Title: Terf2 (Telomeric repeat-binding factor) in Rattus norvegicus [D3ZJF7]

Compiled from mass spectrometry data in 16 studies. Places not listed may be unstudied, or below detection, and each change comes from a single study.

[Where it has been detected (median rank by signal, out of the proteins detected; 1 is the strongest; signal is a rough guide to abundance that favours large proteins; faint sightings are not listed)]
  R28 cells — #1400 of 4200 (1 study)
  INS-1E cells — #2700 of 10000 (1 study)
  thymus — #2100 of 3800 (1 study)
  RCS cells — #2200 of 3400 (1 study)
  Sertoli cells — #2500 of 4400 (1 study)
  spermatocytes — #2700 of 4300 (1 study)
  spermatids — #2800 of 4200 (1 study)
  INS-1 cells — #3200 of 5000 (1 study)
  heart primordium — #4000 of 7200 (1 study)
  bone marrow mesenchymal stromal cells — #4200 of 7300 (1 study)
  primitive heart tube — #4200 of 7100 (1 study)
  frontal cortex — #4300 of 6700 (1 study)
  kidney tubules — #4100 of 5900 (1 study)
  neurointermediate lobe of pituitary — #4700 of 7300 (2 studies, 4600 to 4800)
  kidney — #5100 of 7600 (2 studies, 4800 to 5500)

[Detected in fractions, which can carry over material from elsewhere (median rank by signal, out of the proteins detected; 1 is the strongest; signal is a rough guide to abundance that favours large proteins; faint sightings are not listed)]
  INS-1E cells, nucleus — #770 of 9300 (1 study)
  INS-1E cells, membranes — #1700 of 9300 (1 study)

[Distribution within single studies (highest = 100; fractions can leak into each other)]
  fractions of INS-1E cells: nucleus 100, membranes 23, whole 14, cytoplasm 2

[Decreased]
  3 days of differentiation vs undifferentiated myoblasts, in membrane-enriched fraction of rat L6 myoblast cell line differentiated into myotubes: 1.4-fold (n=3)
  7-day myotubes vs undifferentiated myoblasts, in membrane-enriched fraction of rat L6 myoblast cell line differentiated into myotubes: 1.3-fold (n=3)

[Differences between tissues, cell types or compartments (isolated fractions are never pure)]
  cytoplasm vs total lysate, in Rattus norvegicus INS-1E cells: 12-fold lower (n=3)
  nucleus vs total lysate, in Rattus norvegicus INS-1E cells: 7.1-fold higher (n=3)

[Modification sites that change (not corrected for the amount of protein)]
  S318 phosphorylation (D3ZJF7): hyperosmotic stress vs untreated, in differentiated rat L6 myotubes: 4.2-fold higher (n=3)
  S321 phosphorylation (D3ZJF7): TPA vs untreated, in differentiated rat L6 myotubes: 2.2-fold higher (n=3)
  S321 phosphorylation (D3ZJF7): hyperosmotic stress vs untreated, in differentiated rat L6 myotubes: 2.9-fold higher (n=3)
  S366 phosphorylation (D3ZJF7): hyperosmotic stress vs untreated, in differentiated rat L6 myotubes: 3.2-fold higher (n=3)
  S369 phosphorylation (D3ZJF7): hyperosmotic stress vs untreated, in differentiated rat L6 myotubes: 4.1-fold higher (n=3)